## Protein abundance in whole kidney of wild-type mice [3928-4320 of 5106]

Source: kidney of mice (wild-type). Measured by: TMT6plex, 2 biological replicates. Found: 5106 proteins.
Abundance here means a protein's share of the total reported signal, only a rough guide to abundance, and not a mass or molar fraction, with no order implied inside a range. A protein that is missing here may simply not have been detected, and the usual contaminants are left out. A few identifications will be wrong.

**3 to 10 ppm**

| gene | description |
| --- | --- |
| Abcd1 | ATP-binding cassette sub-family D member 1 |
| Abi1 | Abl interactor 1 |
| Acacb | Acetyl-CoA carboxylase 2 |
| Acot6 | Acyl-coenzyme A thioesterase 6 |
| Acot7 | Cytosolic acyl coenzyme A thioester hydrolase |
| Acp1 | Low molecular weight phosphotyrosine protein phosphatase |
| Acp2 | Lysosomal acid phosphatase |
| Aebp1 | Adipocyte enhancer-binding protein 1 |
| Afmid | Kynurenine formamidase |
| Aga | N(4)-(beta-N-acetylglucosaminyl)-L-asparaginase |
| Agap3 | Arf-GAP with GTPase, ANK repeat and PH domain-containing protein 3 |
| Akap1 | A-kinase anchor protein 1, mitochondrial |
| Amfr | E3 ubiquitin-protein ligase AMFR |
| Anapc5 | Anaphase-promoting complex subunit 5 |
| Ankrd40 | Ankyrin repeat domain-containing protein 40 |
| Ankrd44 | Serine/threonine-protein phosphatase 6 regulatory ankyrin repeat subunit B |
| Anks3 | Ankyrin repeat and SAM domain-containing protein 3 |
| Anxa9 | Annexin A9 |
| Ap1g2 | AP-1 complex subunit gamma-like 2 |
| Aqp4 | Aquaporin-4 |
| Arf1 | ADP-ribosylation factor 1 |
| Arfgap1 | ADP-ribosylation factor GTPase-activating protein 1 |
| Arfgap2 | ADP-ribosylation factor GTPase-activating protein 2 |
| Arhgap21 | Rho GTPase-activating protein 21 |
| Arhgap29 | Rho GTPase-activating protein 29 |
| Arhgap32 | Rho GTPase-activating protein 32 |
| Arhgef5 | Rho guanine nucleotide exchange factor 5 |
| Arih1 | E3 ubiquitin-protein ligase ARIH1 |
| Asap2 | Arf-GAP with SH3 domain, ANK repeat and PH domain-containing protein 2 |
| Atg7 | Ubiquitin-like modifier-activating enzyme ATG7 |
| Atp2a1 | Sarcoplasmic/endoplasmic reticulum calcium ATPase 1 |
| Atp4a | Potassium-transporting ATPase alpha chain 1 |
| Atxn2l | Ataxin-2-like protein |
| Atxn3 | Ataxin-3 |
| Basp1 | Brain acid soluble protein 1 |
| Baz1b | Tyrosine-protein kinase BAZ1B |
| Bbox1 | Gamma-butyrobetaine dioxygenase |
| Bcap29 | B-cell receptor-associated protein 29 |
| Bcar1 | Breast cancer anti-estrogen resistance protein 1 |
| Bcat1 | Branched-chain-amino-acid aminotransferase, cytosolic |
| Bicd2 | Protein bicaudal D homolog 2 |
| Bloc1s4 | Biogenesis of lysosome-related organelles complex 1 subunit 4 |
| Bloc1s5 | Biogenesis of lysosome-related organelles complex 1 subunit 5 |
| Bltp3b | Bridge-like lipid transfer protein family member 3B |
| Bmpr2 | Bone morphogenetic protein receptor type-2 |
| Bnip3 | BCL2/adenovirus E1B 19 kDa protein-interacting protein 3 |
| Borcs7 | BLOC-1-related complex subunit 7 |
| Cactin | Splicing factor Cactin |
| Camk2g | Calcium/calmodulin-dependent protein kinase type II subunit gamma |
| Cbx5 | Chromobox protein homolog 5 |
| Ccdc186 | Coiled-coil domain-containing protein 186 |
| Ccdc51 | Mitochondrial potassium channel |
| Cdc34 | Ubiquitin-conjugating enzyme E2 R1 |
| Cdk2 | Cyclin-dependent kinase 2 |
| Cdk6 | Cyclin-dependent kinase 6 |
| Cdkn1b | Cyclin-dependent kinase inhibitor 1B |
| Cds2 | Phosphatidate cytidylyltransferase 2 |
| Cebpzos | Protein CEBPZOS |
| Celf2 | CUGBP Elav-like family member 2 |
| Ces2e | Pyrethroid hydrolase Ces2e |
| Cfd | Complement factor D |
| Cfdp1 | Craniofacial development protein 1 |
| Champ1 | Chromosome alignment-maintaining phosphoprotein 1 |
| Chchd2 | Coiled-coil-helix-coiled-coil-helix domain-containing protein 2 |
| Chmp7 | Charged multivesicular body protein 7 |
| Clasp2 | CLIP-associating protein 2 |
| Clcn4 | H(+)/Cl(-) exchange transporter 4 |
| Cnbp | CCHC-type zinc finger nucleic acid binding protein |
| Cnnm3 | Metal transporter CNNM3 |
| Cnnm4 | Metal transporter CNNM4 |
| Col4a1 | Collagen alpha-1(IV) chain |
| Col4a2 | Collagen alpha-2(IV) chain |
| Col6a2 | Collagen alpha-2(VI) chain |
| Comp | Cartilage oligomeric matrix protein |
| Coq8b | Atypical kinase COQ8B, mitochondrial |
| Crebbp | Histone lysine acetyltransferase CREBBP |
| Crlf3 | Cytokine receptor-like factor 3 |
| Crtap | Cartilage-associated protein |
| Csnk1g3 | Casein kinase I isoform gamma-3 |
| Cttnbp2nl | CTTNBP2 N-terminal-like protein |
| Cwc27 | Spliceosome-associated protein CWC27 homolog |
| Cx3cl1 | Fractalkine |
| Cyb5r4 | Cytochrome b5 reductase 4 |
| Cybc1 | Cytochrome b-245 chaperone 1 |
| Cyp2a5 | Cytochrome P450 2A5 |
| Cyp2d11 | Cytochrome P450 2D11 |
| Daam1 | Disheveled-associated activator of morphogenesis 1 |
| Dctn6 | Dynactin subunit 6 |
| Dda1 | DET1- and DDB1-associated protein 1 |
| Ddrgk1 | DDRGK domain-containing protein 1 |
| Ddx47 | Probable ATP-dependent RNA helicase DDX47 |
| Depdc7 | DEP domain-containing protein 7 |
| Dgat1 | Diacylglycerol O-acyltransferase 1 |
| Dhdh | Trans-1,2-dihydrobenzene-1,2-diol dehydrogenase |
| Diablo | Diablo IAP-binding mitochondrial protein |
| Dmap1 | DNA methyltransferase 1-associated protein 1 |
| Dmxl2 | DmX-like protein 2 |
| Dnah17 | Dynein axonemal heavy chain 17 |
| Dnah3 | Dynein axonemal heavy chain 3 |
| Dnaja4 | DnaJ homolog subfamily A member 4 |
| Dop1a | Protein DOP1A |
| Dop1b | Protein DOP1B |
| Dpp9 | Dipeptidyl peptidase 9 |
| Ebna1bp2 | Probable rRNA-processing protein EBP2 |
| Edem3 | ER degradation-enhancing alpha-mannosidase-like protein 3 |
| Eef1akmt2 | EEF1A lysine methyltransferase 2 |
| Eef1d | Elongation factor 1-delta |
| Elmo2 | Engulfment and cell motility protein 2 |
| Emc10 | ER membrane protein complex subunit 10 |
| Eml1 | Echinoderm microtubule-associated protein-like 1 |
| Eml3 | Echinoderm microtubule-associated protein-like 3 |
| Engase | Cytosolic endo-beta-N-acetylglucosaminidase |
| Eno2 | Gamma-enolase |
| Ephb4 | Ephrin type-B receptor 4 |
| Erg28 | Ergosterol biosynthetic protein 28 homolog |
| Erlec1 | Endoplasmic reticulum lectin 1 |
| Evi5 | Ecotropic viral integration site 5 protein |
| Exoc3l4 | Exocyst complex component 3-like protein 4 |
| F2 | Prothrombin |
| Fads1 | Acyl-CoA (8-3)-desaturase |
| Faim | Fas apoptotic inhibitory molecule 1 |
| Fam114a1 | Protein Noxp20 |
| Fam13a | Protein FAM13A |
| Fastkd5 | FAST kinase domain-containing protein 5, mitochondrial |
| Fbn1 | Fibrillin-1 |
| Fbxo38 | F-box only protein 38 |
| Fen1 | Flap endonuclease 1 |
| Fermt3 | Fermitin family homolog 3 |
| Fgd4 | FYVE, RhoGEF and PH domain-containing protein 4 |
| Fhip2a | FHF complex subunit HOOK interacting protein 2A |
| Fmo5 | Flavin-containing monooxygenase 5 |
| Fndc3a | Fibronectin type-III domain-containing protein 3A |
| Fyttd1 | UAP56-interacting factor |
| Gab2 | GRB2-associated-binding protein 2 |
| Ganab | Neutral alpha-glucosidase AB |
| Gatad2a | Transcriptional repressor p66 alpha |
| Gdpgp1 | GDP-D-glucose phosphorylase 1 |
| Gfod2 | Glucose-fructose oxidoreductase domain-containing protein 2 |
| Gnaz | Guanine nucleotide-binding protein G(z) subunit alpha |
| Gnpat | Dihydroxyacetone phosphate acyltransferase |
| Golga1 | Golgin subfamily A member 1 |
| Gorasp1 | Golgi reassembly-stacking protein 1 |
| Gpat3 | Glycerol-3-phosphate acyltransferase 3 |
| Gpkow | G-patch domain and KOW motifs-containing protein |
| Gpr107 | Protein GPR107 |
| Gsdme | Gasdermin-E |
| Gstm6 | Glutathione S-transferase Mu 6 |
| Gtf2h4 | General transcription factor IIH subunit 4 |
| Gtf3c2 | General transcription factor 3C polypeptide 2 |
| H3c2 | Histone H3.2 |
| Hax1 | HCLS1-associated protein X-1 |
| Hdc | Histidine decarboxylase |
| Herc4 | Probable E3 ubiquitin-protein ligase HERC4 |
| Hhatl | Protein-cysteine N-palmitoyltransferase HHAT-like protein |
| Hif1an | Hypoxia-inducible factor 1-alpha inhibitor |
| Hnf1b | Hepatocyte nuclear factor 1-beta |
| Hnmt | Histamine N-methyltransferase |
| Hpf1 | Histone PARylation factor 1 |
| Hs6st1 | Heparan-sulfate 6-O-sulfotransferase 1 |
| Ifi205a | Interferon-activable protein 205-A |
| Ifi211 | Interferon-activable protein 211 |
| Ift20 | Intraflagellar transport protein 20 homolog |
| Igf2bp2 | Insulin-like growth factor 2 mRNA-binding protein 2 |
| Igfbp2 | Insulin-like growth factor-binding protein 2 |
| Igfbp4 | Insulin-like growth factor-binding protein 4 |
| Igfbp5 | Insulin-like growth factor-binding protein 5 |
| Ikbip | Inhibitor of nuclear factor kappa-B kinase-interacting protein |
| Ikbkg | NF-kappa-B essential modulator |
| Ilvbl | 2-hydroxyacyl-CoA lyase 2 |
| Immt | MICOS complex subunit Mic60 |
| Inppl1 | Phosphatidylinositol 3,4,5-trisphosphate 5-phosphatase 2 |
| Ints10 | Integrator complex subunit 10 |
| Irak1 | Interleukin-1 receptor-associated kinase 1 |
| Irf2bpl | Probable E3 ubiquitin-protein ligase IRF2BPL |
| Itfg1 | T-cell immunomodulatory protein |
| Itfg2 | KICSTOR complex protein ITFG2 |
| Jam3 | Junctional adhesion molecule C |
| Jmjd1c | Probable JmjC domain-containing histone demethylation protein 2C |
| Kansl3 | KAT8 regulatory NSL complex subunit 3 |
| Kdf1 | Keratinocyte differentiation factor 1 |
| Kiaa2013 | Uncharacterized protein KIAA2013 |
| Kif16b | Kinesin-like protein KIF16B |
| Kif3a | Kinesin-like protein KIF3A |
| Lama5 | Laminin subunit alpha-5 |
| Lamb2 | Laminin subunit beta-2 |
| Lemd2 | LEM domain-containing protein 2 |
| Lemd3 | Inner nuclear membrane protein Man1 |
| Lgalsl | Galectin-related protein |
| Lims2 | LIM and senescent cell antigen-like-containing domain protein 2 |
| Lrch3 | DISP complex protein LRCH3 |
| Lss | Lanosterol synthase |
| Ltbp4 | Latent-transforming growth factor beta-binding protein 4 |
| Luc7l | Putative RNA-binding protein Luc7-like 1 |
| Lyrm7 | Complex III assembly factor LYRM7 |
| Lzts2 | Leucine zipper putative tumor suppressor 2 |
| Macf1 | Microtubule-actin cross-linking factor 1, isoforms 1/2/3/4 |
| Magi2 | Membrane-associated guanylate kinase, WW and PDZ domain-containing protein 2 |
| Magi3 | Membrane-associated guanylate kinase, WW and PDZ domain-containing protein 3 |
| Map3k4 | Mitogen-activated protein kinase kinase kinase 4 |
| Marchf6 | E3 ubiquitin-protein ligase MARCHF6 |
| Mbnl2 | Muscleblind-like protein 2 |
| Mboat7 | Membrane-bound acylglycerophosphatidylinositol O-acyltransferase MBOAT7 |
| Men1 | Menin |
| Mertk | Tyrosine-protein kinase Mer |
| Micu2 | Calcium uptake protein 2, mitochondrial |
| Micu3 | Calcium uptake protein 3, mitochondrial |
| Mindy2 | Ubiquitin carboxyl-terminal hydrolase MINDY-2 |
| Mios | GATOR2 complex protein MIOS |
| Mkln1 | Muskelin |
| Mmgt1 | ER membrane protein complex subunit 5 |
| Mndal | Myeloid cell nuclear differentiation antigen-like protein |
| Morc3 | MORC family CW-type zinc finger protein 3 |
| Morf4l1 | Mortality factor 4-like protein 1 |
| Mphosph10 | U3 small nucleolar ribonucleoprotein protein MPP10 |
| Mppe1 | Metallophosphoesterase 1 |
| Mrpl23 | Large ribosomal subunit protein uL23m |
| Mrpl54 | Large ribosomal subunit protein mL54 |
| Mrs2 | Magnesium transporter MRS2 homolog, mitochondrial |
| mt-Nd3 | NADH-ubiquinone oxidoreductase chain 3 |
| Mtmr9 | Myotubularin-related protein 9 |
| Myo18a | Unconventional myosin-XVIIIa |
| Myo1g | Unconventional myosin-Ig |
| Naa20 | N-alpha-acetyltransferase 20 |
| Naa35 | N-alpha-acetyltransferase 35, NatC auxiliary subunit |
| Nat10 | RNA cytidine acetyltransferase |
| Nbea | Neurobeachin |
| Ncam1 | Neural cell adhesion molecule 1 |
| Ndel1 | Nuclear distribution protein nudE-like 1 |
| Ndufaf6 | NADH dehydrogenase (ubiquinone) complex I, assembly factor 6 |
| Necap1 | Adaptin ear-binding coat-associated protein 1 |
| Nectin3 | Nectin-3 |
| Nexn | Nexilin |
| Nherf4 | Na(+)/H(+) exchange regulatory cofactor NHE-RF4 |
| Nkiras2 | NF-kappa-B inhibitor-interacting Ras-like protein 2 |
| Nme7 | Nucleoside diphosphate kinase homolog 7 |
| Nop16 | Nucleolar protein 16 |
| Nosip | Nitric oxide synthase-interacting protein |
| Npc1 | NPC intracellular cholesterol transporter 1 |
| Nphs1 | Nephrin |
| Nr3c1 | Glucocorticoid receptor |
| Nrbp2 | Nuclear receptor-binding protein 2 |
| Ntn1 | Netrin-1 |
| Nubp2 | Cytosolic Fe-S cluster assembly factor NUBP2 |
| Nudcd2 | NudC domain-containing protein 2 |
| Obp1b | Odorant-binding protein 1b |
| Ocln | Occludin |
| Ogfod3 | 2-oxoglutarate and iron-dependent oxygenase domain-containing protein 3 |
| Orm2 | Alpha-1-acid glycoprotein 2 |
| Os9 | Protein OS-9 |
| Pak1 | Serine/threonine-protein kinase PAK 1 |
| Pan3 | PAN2-PAN3 deadenylation complex subunit Pan3 |
| Pcyox1l | Prenylcysteine oxidase 1-like |
| Pdcd11 | Protein RRP5 homolog |
| Pex1 | Peroxisomal ATPase PEX1 |
| Pex26 | Peroxisome assembly protein 26 |
| Pex3 | Peroxisomal biogenesis factor 3 |
| Pfdn6 | Prefoldin subunit 6 |
| Pfkfb2 | 6-phosphofructo-2-kinase/fructose-2,6-bisphosphatase 2 |
| Pik3r4 | Phosphoinositide 3-kinase regulatory subunit 4 |
| Pin1 | Peptidyl-prolyl cis-trans isomerase NIMA-interacting 1 |
| Pip5k1a | Phosphatidylinositol 4-phosphate 5-kinase type-1 alpha |
| Plcg2 | 1-phosphatidylinositol 4,5-bisphosphate phosphodiesterase gamma-2 |
| Plod2 | Procollagen-lysine,2-oxoglutarate 5-dioxygenase 2 |
| Plxnd1 | Plexin-D1 |
| Pnpla2 | Patatin-like phospholipase domain-containing protein 2 |
| Pole3 | DNA polymerase epsilon subunit 3 |
| Polr2d | DNA-directed RNA polymerase II subunit RPB4 |
| Polr2l | DNA-directed RNA polymerases I, II, and III subunit RPABC5 |
| Postn | Periostin |
| Ppp1r12b | Protein phosphatase 1 regulatory subunit 12B |
| Ppp1r14b | Protein phosphatase 1 regulatory subunit 14B |
| Ppp1r1b | Protein phosphatase 1 regulatory subunit 1B |
| Ppp2ca | Serine/threonine-protein phosphatase 2A catalytic subunit alpha isoform |
| Ppp2cb | Serine/threonine-protein phosphatase 2A catalytic subunit beta isoform |
| Ppp6r1 | Serine/threonine-protein phosphatase 6 regulatory subunit 1 |
| Ppt2 | Lysosomal thioesterase PPT2 |
| Ppwd1 | Peptidylprolyl isomerase domain and WD repeat-containing protein 1 |
| Prpf39 | Pre-mRNA-processing factor 39 |
| Pth1r | Parathyroid hormone/parathyroid hormone-related peptide receptor |
| Ptp4a2 | Protein tyrosine phosphatase type IVA 2 |
| Ptpn12 | Tyrosine-protein phosphatase non-receptor type 12 |
| Ptpn13 | Tyrosine-protein phosphatase non-receptor type 13 |
| Ptprj | Receptor-type tyrosine-protein phosphatase eta |
| Pum2 | Pumilio homolog 2 |
| Q8C3W1 | Uncharacterized protein C1orf198 homolog |
| Rad23a | UV excision repair protein RAD23 homolog A |
| Ranbp9 | Ran-binding protein 9 |
| Rbks | Ribokinase |
| Rbm26 | RNA-binding protein 26 |
| Retn | Resistin |
| Rhot2 | Mitochondrial Rho GTPase 2 |
| Rint1 | RAD50-interacting protein 1 |
| Rnf25 | E3 ubiquitin-protein ligase RNF25 |
| Rpap3 | RNA polymerase II-associated protein 3 |
| Rps6ka5 | Ribosomal protein S6 kinase alpha-5 |
| Rps6kc1 | Ribosomal protein S6 kinase delta-1 |
| Rraga | Ras-related GTP-binding protein A |
| Rrm2 | Ribonucleoside-diphosphate reductase subunit M2 |
| Rrm2b | Ribonucleoside-diphosphate reductase subunit M2 B |
| Rspry1 | RING finger and SPRY domain-containing protein 1 |
| Rufy2 | RUN and FYVE domain-containing protein 2 |
| Rufy3 | Protein RUFY3 |
| Saal1 | Protein SAAL1 |
| Sash1 | SAM and SH3 domain-containing protein 1 |
| Sbf1 | Myotubularin-related protein 5 |
| Sdf4 | 45 kDa calcium-binding protein |
| Selenos | Selenoprotein S |
| Serac1 | Protein SERAC1 |
| Setd7 | Histone-lysine N-methyltransferase SETD7 |
| Sf3a2 | Splicing factor 3A subunit 2 |
| Sf3b5 | Splicing factor 3B subunit 5 |
| Sftpb | Pulmonary surfactant-associated protein B |
| Sh3bp4 | SH3 domain-binding protein 4 |
| Sh3bp5 | SH3 domain-binding protein 5 |
| Shroom2 | Protein Shroom2 |
| Shtn1 | Shootin-1 |
| Skt | Sickle tail protein |
| Slc13a2 | Solute carrier family 13 member 2 |
| Slc19a3 | Thiamine transporter 2 |
| Slc22a22 | Solute carrier family 22 member 22 |
| Slc22a4 | Solute carrier family 22 member 4 |
| Slc25a25 | Mitochondrial adenyl nucleotide antiporter SLC25A25 |
| Slc26a4 | Pendrin |
| Slc39a7 | Zinc transporter SLC39A7 |
| Slc51b | Organic solute transporter subunit beta |
| Slc6a6 | Sodium- and chloride-dependent taurine transporter |
| Slc7a5 | Large neutral amino acids transporter small subunit 1 |
| Smim24 | Small integral membrane protein 24 |
| Smim8 | Small integral membrane protein 8 |
| Smpd4 | Sphingomyelin phosphodiesterase 4 |
| Smtn | Smoothelin |
| Snrpb | Small nuclear ribonucleoprotein-associated protein B |
| Snrpf | Small nuclear ribonucleoprotein F |
| Snx14 | Sorting nexin-14 |
| Sowahc | Ankyrin repeat domain-containing protein SOWAHC |
| Sp100 | Nuclear autoantigen Sp-100 |
| Specc1 | Cytospin-B |
| Spns1 | Protein spinster homolog 1 |
| Srpk2 | SRSF protein kinase 2 |
| Ssr3 | Translocon-associated protein subunit gamma |
| Stat6 | Signal transducer and transcription activator 6 |
| Steep1 | STING ER exit protein |
| Stk11ip | Serine/threonine-protein kinase 11-interacting protein |
| Stk16 | Serine/threonine-protein kinase 16 |
| Stradb | STE20-related kinase adapter protein beta |
| Syne3 | Nesprin-3 |
| Syngr2 | Synaptogyrin-2 |
| Tbc1d17 | TBC1 domain family member 17 |
| Tcof1 | Treacle protein |
| Tent4b | Terminal nucleotidyltransferase 4B |
| Terf2 | Telomeric repeat-binding factor 2 |
| Thnsl1 | Threonine synthase-like 1 |
| Timm10b | Mitochondrial import inner membrane translocase subunit Tim10 B |
| Tjap1 | Tight junction-associated protein 1 |
| Trappc9 | Trafficking protein particle complex subunit 9 |
| Trmt1 | tRNA (guanine(26)-N(2))-dimethyltransferase |
| Trmt61a | tRNA (adenine(58)-N(1))-methyltransferase catalytic subunit TRMT61A |
| Trpm7 | Transient receptor potential cation channel subfamily M member 7 |
| Trrap | Transformation/transcription domain-associated protein |
| Ttc1 | Tetratricopeptide repeat protein 1 |
| Tubb4a | Tubulin beta-4A chain |
| Tubgcp3 | Gamma-tubulin complex component 3 |
| Ube2d2 | Ubiquitin-conjugating enzyme E2 D2 |
| Ube4b | Ubiquitin conjugation factor E4 B |
| Ubl7 | Ubiquitin-like protein 7 |
| Ubqln2 | Ubiquilin-2 |
| Ubr2 | E3 ubiquitin-protein ligase UBR2 |
| Uqcc4 | Ubiquinol-cytochrome c reductase complex assembly factor 4 |
| Use1 | Vesicle transport protein USE1 |
| Usp25 | Ubiquitin carboxyl-terminal hydrolase 25 |
| Usp8 | Ubiquitin carboxyl-terminal hydrolase 8 |
| Utp6 | U3 small nucleolar RNA-associated protein 6 homolog |
| Vcam1 | Vascular cell adhesion protein 1 |
| Vdr | Vitamin D3 receptor |
| Virma | Protein virilizer homolog |
| Vps37b | Vacuolar protein sorting-associated protein 37B |
| Vps37c | Vacuolar protein sorting-associated protein 37C |
| Vps39 | Vam6/Vps39-like protein |
| Vps41 | Vacuolar protein sorting-associated protein 41 homolog |
| Vps8 | Vacuolar protein sorting-associated protein 8 homolog |
| Wdr47 | WD repeat-containing protein 47 |
| Wfs1 | Wolframin |
| Wls | Protein wntless homolog |
| Wwc1 | Protein KIBRA |
| Xpot | Exportin-T |
| Xrcc4 | DNA repair protein XRCC4 |
| Yipf6 | Protein YIPF6 |
| Zbtb7a | Zinc finger and BTB domain-containing protein 7A |
| Zfpl1 | Zinc finger protein-like 1 |
| Zhx2 | Zinc fingers and homeoboxes protein 2 |
| Znf24 | Zinc finger protein 24 |
| Znf830 | Zinc finger protein 830 |
| Zng1 | Zinc-regulated GTPase metalloprotein activator 1 |